# CIAPIN1 Anamorsin, Homo sapiens (entries 1 to 291 of 875)

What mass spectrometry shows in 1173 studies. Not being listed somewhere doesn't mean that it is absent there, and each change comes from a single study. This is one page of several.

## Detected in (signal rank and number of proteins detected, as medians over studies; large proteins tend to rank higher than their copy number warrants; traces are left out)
• Mast97 cells [#380 of 8700 (1 study)]
• MAST109 cells [#430 of 8700 (1 study)]
• anterior lens capsule [#380 of 5500 (1 study)]
• KCNR cells [#520 of 8700 (1 study)]
• VL-17A cells [#440 of 6100 (1 study)]
• JSQ-3 cells [#330 of 3300 (1 study)]
• Flp-In 293 cells [#510 of 7700 (1 study)]
• germinal vesicle oocytes [#550 of 6000 (1 study)]
• lymphoma cell lines [#750 of 9100 (1 study)]
• HaCaT cells (Homo sapiens with Human alphaherpesvirus 1) [#620 of 5800 (1 study)]
• trophectoderm-like cells [#790 of 8600 (1 study)]
• 2-cell embryo [#660 of 6100 (1 study)]
• SEM cells [#770 of 8100 (1 study)]
• HEK293 Flp-In cells [#800 of 8400 (1 study)]
• JeKo-1 cells [#650 of 5500 (1 study)]
• neural stem cells [#800 of 8400 (2 studies, 670 to 930)]
• SQ20B cells [#530 of 3200 (1 study)]
• BeWo b30 cells [#600 of 4000 (1 study)]
• SiHa cells (Homo sapiens with Human papillomavirus type 16) [#600 of 3900 (1 study)]
• A549-ACE2 cells (Homo sapiens with Severe acute respiratory syndrome coronavirus 2) [#730 of 5700 (3 studies, 720 to 1200)]
• H460 cells [#680 of 4800 (2 studies, 560 to 800)]
• HEL92.1.7 cells [#750 of 5800 (1 study)]
• HEK293A cells [#650 of 4400 (1 study)]
• A1847 cells [#650 of 4400 (1 study)]
• GSC456 glioblastoma stem cells [#830 of 7000 (1 study)]
• EBC-1 cells [#710 of 5000 (2 studies, 660 to 760)]
• SK-N-BE(2) cells [#820 of 6600 (2 studies, 680 to 970)]
• NCM460 cells [#370 of 1300 (1 study)]
• embryoid bodies [#880 of 7200 (1 study)]
• OMM2.5 cells [#600 of 3400 (1 study)]
• hESC-derived organoids [#890 of 7200 (1 study)]
• SKM-1 cells [#820 of 6000 (1 study)]
• NCI-H1568 cells [#920 of 7200 (1 study)]
• HUVEC-CS cells [#840 of 5900 (1 study)]
• NT2-D1 cells [#760 of 4800 (1 study)]
• Ewing sarcoma cells [#940 of 7300 (1 study)]
• JJN-3 cells [#1000 of 8400 (1 study)]
• Merkel cell carcinoma xenograft tumor (Homo sapiens with Mus musculus) [#1100 of 11000 (1 study)]
• ovarian clear cell carcinoma cells [#870 of 6100 (1 study)]
• OPM-2 cells [#1000 of 8100 (1 study)]
• K562 cells [#860 of 5900 (23 studies, middle half 740 to 1100)]
• A549-ACE2 cells [#840 of 5700 (3 studies, 720 to 1100)]
• induced neurons [#860 of 5900 (5 studies, 460 to 1400)]
• OVCAR-8 cells [#880 of 6000 (3 studies, 800 to 1900)]
• HEL cells [#840 of 5500 (1 study)]
• WM239A cells [#960 of 7200 (1 study)]
• SU-DIPGXIII cells [#580 of 2600 (1 study)]
• testis [#870 of 5700 (1 study)]
• 1321N1 cells [#1200 of 11000 (1 study)]
• hepatic progenitor cells [#670 of 3400 (1 study)]
• SNU-C5 cells (Homo sapiens with Escherichia coli) [#1100 of 9100 (1 study)]
• LS180 cells [#1200 of 11000 (1 study)]
• KG-1 cells [#910 of 6000 (1 study)]
• stem cell-derived islets [#800 of 4700 (1 study)]
• iPSC-derived neural cells [#1100 of 8300 (1 study)]
• neuroblastoma cells [#610 of 2700 (2 studies, 360 to 870)]
• OCI-AML2 cells [#860 of 5200 (2 studies, 740 to 980)]
• SCC61 cells [#680 of 3300 (1 study)]
• AC16 cells (Homo sapiens with Severe acute respiratory syndrome coronavirus 2) [#790 of 4400 (1 study)]
• MD55A3 cells [#1000 of 7700 (1 study)]
• PLB-985 cells [#930 of 5900 (1 study)]
• imBMEP-A cells [#720 of 3500 (1 study)]
• UT-7 cells [#940 of 5900 (1 study)]
• SK-MEL-28 cells [#1300 of 11000 (1 study)]
• SNU-C5 cells [#1100 of 8000 (1 study)]
• SK-MEL-147 cells [#1100 of 8000 (1 study)]
• HK-2 cells (Homo sapiens with Severe acute respiratory syndrome coronavirus 2) [#830 of 4300 (1 study)]
• A549-hACE2 cells (Homo sapiens with Severe acute respiratory syndrome coronavirus 2) [#1000 of 6700 (1 study)]
• mobilized peripheral blood CD34+ cells [#1200 of 8300 (1 study)]
• HCT-15 cells [#970 of 5900 (2 studies, 380 to 1600)]
• NALM-6 cells [#1100 of 8100 (1 study)]
• NT2 cells [#990 of 6100 (2 studies, 770 to 1200)]
• A2780 cells [#1000 of 6100 (4 studies, 690 to 1200)]
• SK-BR-3 cells [#950 of 5600 (3 studies, 470 to 1600)]
• A375R cells [#960 of 5600 (1 study)]
• Burkitt lymphoma tumor [#890 of 4900 (1 study)]
• MEL202 R625G-DEG cells [#1100 of 7900 (1 study)]
• OCI-AML5 cells [#990 of 5900 (1 study)]
• SW1463 cells [#1200 of 8600 (1 study)]
• Panc-1 cells [#970 of 5600 (8 studies, middle half 860 to 1100)]
• A549 cells (Homo sapiens with Simian adenovirus Y25 with Severe acute respiratory syndrome coronavirus 2) [#1000 of 6400 (1 study)]
• PL-21 cells [#990 of 5700 (1 study)]
• pluripotent stem cell-derived neurons [#840 of 4100 (1 study)]
• cholangiocytes [#1100 of 7500 (1 study)]
• BE(2)-C cells [#980 of 5400 (2 studies, 560 to 1400)]
• U1 cells (Homo sapiens with Human immunodeficiency virus 1) [#1100 of 6400 (1 study)]
• A549-hACE2 cells [#1100 of 6700 (1 study)]
• RS4;11 cells [#1000 of 5800 (1 study)]
• NB1 cells [#1200 of 8300 (2 studies, 970 to 1500)]
• Kasumi-1 cells [#910 of 4500 (3 studies, 640 to 1100)]
• IGROV1 cells [#970 of 5200 (1 study)]
• T-REx-293 cells [#1100 of 7100 (2 studies, 1100 to 1200)]
• LP-1 cells [#1200 of 8100 (1 study)]
• pericytes (Homo sapiens with Human immunodeficiency virus 1 with Severe acute respiratory syndrome coronavirus 2) [#1100 of 6500 (1 study)]
• Huh7 cells (Homo sapiens with SARS coronavirus) [#1100 of 6500 (1 study)]
• luminal progenitor cells [#1000 of 5800 (1 study)]
• Flp-In T-REx 293 cells [#1200 of 8300 (1 study)]
• KG-1a cells [#1100 of 6000 (1 study)]
• AC16 cells [#1100 of 6500 (2 studies, 970 to 1200)]
• HAP1 cells [#1200 of 7000 (12 studies, middle half 920 to 1800)]
• induced pluripotent stem cells [#1200 of 7000 (20 studies, middle half 890 to 1400)]
• SET-2 cells [#1100 of 5900 (1 study)]
• pancreatic stellate cells [#710 of 2600 (2 studies, 690 to 730)]
• hematopoietic stem cells [#820 of 3500 (1 study)]
• SK-N-BE(2) cells (Homo sapiens with Human alphaherpesvirus 3) [#1000 of 5600 (1 study)]
• QBI-293 cells [#1200 of 7000 (1 study)]
• leukemic stem/progenitor cells [#1200 of 7800 (1 study)]
• T24 cells [#1100 of 5700 (3 studies, 760 to 1400)]
• OECM-1 cells [#1100 of 6700 (1 study)]
• EOL-1 cells [#1100 of 5900 (1 study)]
• pericytes (Homo sapiens with Severe acute respiratory syndrome coronavirus 2) [#1100 of 6500 (1 study)]
• NCI-H2030 cells [#1100 of 5600 (2 studies, 1000 to 1100)]
• ECRF24 cells [#810 of 3300 (1 study)]
• SH-SY5Y cells [#1200 of 7100 (16 studies, middle half 1000 to 1600)]
• iPSC-derived myoblasts [#1100 of 5700 (1 study)]
• ACHN cells [#830 of 3400 (1 study)]
• Ishikawa cells [#1000 of 5400 (2 studies, 960 to 1100)]
• A549 cells [#1100 of 6200 (30 studies, middle half 970 to 1400)]
• dermal microvascular endothelial cells [#1200 of 6700 (2 studies, 1000 to 1300)]
• iPSC-derived cardiomyocyte differentiation culture [#950 of 4400 (1 study)]
• neural progenitor cells [#1200 of 6500 (4 studies, 720 to 1400)]
• coronary artery endothelial cells [#990 of 4700 (3 studies, 650 to 1900)]
• U937 cells [#1100 of 5400 (6 studies, 790 to 1900)]
• N/TERT keratinocytes [#990 of 4700 (1 study)]
• HD-MB03 cells [#950 of 4300 (2 studies, 590 to 1300)]
• HUVEC [#1100 of 6300 (6 studies, 910 to 2700)]
• MIA PaCa-2 cells [#1000 of 5100 (13 studies, middle half 850 to 1100)]
• iPSC-derived neuronal cells [#1300 of 7600 (1 study)]
• LS174T cells [#1000 of 4700 (2 studies, 770 to 1200)]
• neural stem cell spheroids [#750 of 2600 (1 study)]
• 293T cells (Homo sapiens with Severe acute respiratory syndrome coronavirus 2) [#1300 of 7600 (1 study)]
• A375 cells [#1100 of 5800 (15 studies, middle half 890 to 1300)]
• SUM159PT cells [#1100 of 5600 (5 studies, 760 to 2100)]
• cervical squamous cell carcinoma cells [#1200 of 6300 (1 study)]
• EA.hy926 cells [#1300 of 7900 (2 studies, 1100 to 1500)]
• MNT-1 cells [#1100 of 5800 (2 studies, 1000 to 1200)]
• SIG-M5 cells [#1100 of 5800 (1 study)]
• RC-K8 cells [#1300 of 7800 (1 study)]
• PANC-1 and stellate cell co-culture [#700 of 2200 (1 study)]
• SD-1 cells [#1100 of 5700 (1 study)]
• SKOV3-IP1 cells [#1200 of 6300 (1 study)]
• iPSC-derived dopaminergic neurons [#1400 of 8800 (1 study)]
• SK-N-SH cells (Homo sapiens with Severe acute respiratory syndrome coronavirus 2) [#1000 of 4600 (1 study)]
• KM12SM cells [#1200 of 6700 (1 study)]
• pancreatic duct-like organoids [#1100 of 5200 (2 studies)]
• MFM223 and MDA-MB-231 cells [#1300 of 6900 (1 study)]
• OVCAR-3 cells [#1300 of 7300 (3 studies, 1100 to 3900)]
• IMR-90 cells [#1300 of 7500 (1 study)]
• T-ALL cells [#1100 of 4800 (2 studies, 900 to 1200)]
• MCF7 and T47D cells [#1300 of 7400 (1 study)]
• HEK293T cells [#1100 of 5200 (47 studies, middle half 760 to 1400)]
• SK-MEL-239 cells [#1100 of 4700 (1 study)]
• oocytes [#680 of 1900 (1 study)]
• iPSC-derived retinal pigment epithelium [#1300 of 7600 (1 study)]
• A-498 cells [#1100 of 5300 (2 studies, 990 to 1300)]
• UM-UC-3 cells [#1000 of 4100 (2 studies, 850 to 1200)]
• KBM-7 cells [#1400 of 7500 (1 study)]
• BLM cells [#1400 of 7700 (1 study)]
• Patu-T cells [#830 of 2800 (1 study)]
• HFFF-TERT fibroblasts (Homo sapiens with Human betaherpesvirus 5) [#1300 of 7000 (2 studies, 1200 to 1400)]
• SW620 cells [#1100 of 5000 (6 studies, 560 to 1400)]
• H9 embryonic stem cells [#1100 of 4600 (1 study)]
• Jurkat cells [#1200 of 5600 (19 studies, middle half 1100 to 1400)]
• DU145 cells [#1300 of 6200 (2 studies, 1200 to 1300)]
• SW48 cells [#930 of 3400 (1 study)]
• bronchial epithelial cells (Homo sapiens with Severe acute respiratory syndrome coronavirus 2) [#1200 of 5400 (1 study)]
• A549 cells (Homo sapiens with Severe acute respiratory syndrome coronavirus 2) [#1000 of 4100 (4 studies, 660 to 1200)]
• HT-29 cells [#1400 of 7500 (5 studies, 750 to 2100)]
• OKF6/TERT1 cells [#1000 of 4100 (1 study)]
• LUHMES cells [#1100 of 4700 (2 studies, 990 to 1200)]
• HBEC3-KT cells [#1100 of 4600 (1 study)]
• B-ALL cells [#690 of 1800 (1 study)]
• MOLM-13 cells [#1100 of 4800 (4 studies, 820 to 1400)]
• HFFF2 cells (Homo sapiens with Human betaherpesvirus 5) [#1300 of 6800 (1 study)]
• RKO cells [#1200 of 5200 (9 studies, middle half 1100 to 1200)]
• low-grade serous ovarian carcinoma cell lines [#1200 of 5500 (1 study)]
• U251 cells [#1200 of 5400 (3 studies, 1000 to 1400)]
• PNT1A cells [#1200 of 5300 (1 study)]
• blastocyst [#1200 of 5800 (1 study)]
• H1299 cells [#1400 of 7300 (3 studies, 650 to 1500)]
• BEAS-2B cells [#1200 of 5100 (2 studies, 920 to 1400)]
• A549-ACE2 cells (Homo sapiens with Severe acute respiratory syndrome-related coronavirus) [#1200 of 5700 (1 study)]
• HL-60 cells [#1200 of 5400 (5 studies, 760 to 1900)]
• SK-MEL-2 cells [#1300 of 6600 (1 study)]
• HaCaT cells [#1000 of 3900 (7 studies, 640 to 1200)]
• A431/CCKBR cells [#980 of 3500 (1 study)]
• MDA-MB-468 cells [#1200 of 5600 (5 studies, 900 to 1900)]
• pleura [#1200 of 5500 (1 study)]
• HEK293 cells [#1300 of 5900 (49 studies, middle half 850 to 1700)]
• liver metastasis [#1400 of 7000 (1 study)]
• RPMI-8226 cells [#1300 of 6200 (2 studies, 1200 to 1400)]
• CCRF-CEM cells [#1000 of 3600 (1 study)]
• A549 cells (Homo sapiens with Influenza A virus) [#1400 of 7100 (4 studies, 1200 to 2200)]
• U2OS cells [#1400 of 6400 (15 studies, middle half 1000 to 1700)]
• KM12C cells [#1400 of 6800 (1 study)]
• SK-N-BE(2)-C cells [#1200 of 4700 (1 study)]
• SW480 cells [#1400 of 6700 (8 studies, middle half 1100 to 1700)]
• 143B cells [#1100 of 4500 (1 study)]
• hTERT RPE-1 cells [#1400 of 7100 (3 studies, 1000 to 2000)]
• HCT116 cells [#1200 of 5100 (34 studies, middle half 910 to 1400)]
• MO3.13 cells [#870 of 2600 (2 studies, 810 to 920)]
• MM6 cells [#1300 of 5900 (1 study)]
• PSN1 cells [#1600 of 8900 (1 study)]
• Huh7 cells [#1500 of 7200 (11 studies, middle half 1400 to 2000)]
• KARPAS-45 cells [#990 of 3400 (1 study)]
• neuroepithelial stem cells [#980 of 3200 (1 study)]
• OCI-AML3 cells [#1100 of 4300 (3 studies, 1100 to 1200)]
• OCI-Ly1 cells [#1500 of 7900 (1 study)]
• double-positive cells [#1300 of 5800 (1 study)]
• Mono-Mac-6 cells [#1300 of 6000 (1 study)]
• prostate cancer cells [#1500 of 7100 (3 studies, 930 to 2100)]
• iPSC-derived cardiomyocytes [#1200 of 4600 (8 studies, middle half 830 to 1600)]
• LM3 cells [#1300 of 5300 (1 study)]
• Caki-1 cells [#920 of 2800 (2 studies, 800 to 1000)]
• activated CD4+ T cells [#1000 of 3400 (1 study)]
• gastric cancer cell lines [#1500 of 7500 (1 study)]
• head and neck squamous cell carcinoma tumor [#1700 of 9200 (1 study)]
• BT-474 cells [#1300 of 5800 (4 studies, 1200 to 2000)]
• bronchial epithelial cells (Homo sapiens with Severe acute respiratory syndrome-related coronavirus) [#1300 of 5400 (1 study)]
• iPS cells [#1100 of 3800 (4 studies, 690 to 1300)]
• urothelial cells (Homo sapiens with BK polyomavirus) [#1500 of 7500 (1 study)]
• SK-OV-3 cells [#1100 of 3900 (5 studies, 710 to 1800)]
• KMS-34 cells [#1200 of 4700 (1 study)]
• MOLT-16 cells [#1000 of 3400 (1 study)]
• mammary epithelial and breast cancer cell lines [#1200 of 4300 (1 study)]
• red blood cells [#540 of 930 (1 study)]
• iPSC-derived cardiac cells [#1500 of 6800 (1 study)]
• dermal lymphatic endothelial cells [#1200 of 4600 (1 study)]
• JHOC-5 cells [#1500 of 6900 (2 studies, 1300 to 1600)]
• Caco-2 cells (Homo sapiens with Severe acute respiratory syndrome coronavirus 2) [#1300 of 5100 (4 studies, 610 to 1600)]
• MV4-11 cells [#1400 of 6300 (6 studies, 980 to 1800)]
• prostate cancer organoids [#1500 of 7100 (1 study)]
• brain microvascular endothelial cells [#1300 of 4900 (5 studies, 1000 to 1500)]
• prostate tumor orthograft (Homo sapiens with Mus musculus) [#980 of 3000 (1 study)]
• PEER cells [#1000 of 3400 (1 study)]
• HT-1080 cells [#1300 of 5000 (5 studies, 960 to 1700)]
• ERα-CALUX cells [#1200 of 4700 (1 study)]
• MelJuSo cells [#1300 of 5000 (2 studies, 1200 to 1300)]
• stem cell-derived cardiomyocyte aggregates [#1100 of 4000 (1 study)]
• Huh7 xenograft tumor (Homo sapiens with Mus musculus) [#1200 of 4400 (1 study)]
• TT cells [#1600 of 8100 (1 study)]
• motor cortex [#1000 of 3000 (1 study)]
• HGEK-16 gingival keratinocytes (Homo sapiens with Aggregatibacter aphrophilus with Aggregatibacter actinomycetemcomitans) [#1100 of 3300 (1 study)]
• cultured breast cell line [#1500 of 6900 (1 study)]
• cultured cancer cells [#1700 of 8300 (1 study)]
• 22Rv1 cells [#1300 of 5100 (9 studies, middle half 1000 to 1400)]
• pericytes [#1500 of 6500 (1 study)]
• ES-2 cells [#1300 of 4800 (1 study)]
• thymus [#1000 of 3100 (1 study)]
• epithelial cells [#990 of 2900 (1 study)]
• stem cell-derived cerebral organoids [#1400 of 5600 (1 study)]
• telencephalic organoids [#1400 of 5900 (1 study)]
• trophoblast stem cells [#1300 of 5200 (2 studies, 1100 to 1600)]
• glioblastoma cells [#1500 of 6400 (5 studies, 930 to 2200)]
• intestinal epithelial cell monolayers [#1400 of 5500 (1 study)]
• kidney tubular epithelial cells [#1800 of 9200 (1 study)]
• ML-2 cells [#1400 of 5800 (1 study)]
• AMO-1 cells [#1200 of 3900 (2 studies, 1100 to 1200)]
• P12-ICHIKAWA cells [#1100 of 3300 (1 study)]
• Caki-2 cells [#860 of 2100 (2 studies, 560 to 1200)]
• urothelial cells [#1600 of 7500 (1 study)]
• HGEK-16 gingival keratinocytes (Homo sapiens with Aggregatibacter actinomycetemcomitans) [#1100 of 3300 (1 study)]
• hepatocyte-like cells [#1100 of 3300 (1 study)]
• NBL-S cells [#1200 of 3900 (1 study)]
• 293T cells [#1400 of 5400 (2 studies, 1300 to 1500)]
• ME-1 cells [#1400 of 5800 (1 study)]
• Caco-2 cells [#1300 of 4900 (6 studies, 1000 to 1600)]
• MM.1S cells [#1400 of 5600 (8 studies, middle half 1200 to 1600)]
• HPB-ALL cells [#1100 of 3200 (1 study)]
• H4 neuroglioma cells [#1100 of 3500 (1 study)]
• NCI-H1975 cells [#1400 of 5500 (2 studies, 1200 to 1600)]
• THP-1 cells [#1300 of 4800 (16 studies, middle half 950 to 1700)]
• H1975 cells [#1000 of 3000 (1 study)]
• iPSC-derived astrocytes [#1600 of 6900 (3 studies, 1400 to 3100)]
• mammary xenograft tumor (Homo sapiens with Mus musculus) [#1700 of 8100 (1 study)]
• Expi293F cells [#1100 of 3400 (1 study)]
• BxPC-3 cells [#1100 of 3300 (3 studies, 1100 to 1300)]
• iPSC-derived midbrain dopaminergic neurons [#1600 of 6800 (2 studies, 1300 to 1900)]
• neurons [#1500 of 5800 (1 study)]
• HGEK-16 gingival keratinocytes (Homo sapiens with Aggregatibacter aphrophilus) [#1100 of 3300 (1 study)]
• medulloblastoma [#1700 of 7700 (2 studies, 1600 to 1800)]
• MRC-5 cells (Homo sapiens with Simian adenovirus Y25 with Severe acute respiratory syndrome coronavirus 2) [#1500 of 5900 (1 study)]
• SCC13 cells [#1300 of 4400 (1 study)]
• HMEC-1 cells [#1100 of 3300 (1 study)]
• LNCaP-abl cells [#840 of 1900 (1 study)]
• HGEK-16 gingival keratinocytes [#1100 of 3100 (1 study)]
• Ewing sarcoma xenograft tumors (Homo sapiens with Mus musculus) [#1500 of 5600 (1 study)]
• ARPE-19 cells [#1600 of 6600 (2 studies, 670 to 2500)]
• LPS141 cells [#1600 of 6600 (1 study)]
• mesangial cells [#1600 of 6800 (1 study)]
• NLF cells [#1200 of 3600 (1 study)]